== l(2)03659 (Probable multidrug resistance-associated protein lethal(2)03659), Drosophila melanogaster ==

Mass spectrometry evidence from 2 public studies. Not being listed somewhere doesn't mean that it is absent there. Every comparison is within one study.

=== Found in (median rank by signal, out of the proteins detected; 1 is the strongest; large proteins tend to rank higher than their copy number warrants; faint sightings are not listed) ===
- larva — no. 2700 of 5000 (1 study)
- prepupa — no. 3800 of 6900 (1 study)

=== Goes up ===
- fat body of third instar Drosophila melanogaster larvae; POLγ exonuclease-deficient mtDNA mutator vs tamas wild-type control: 1.7-fold (n=4)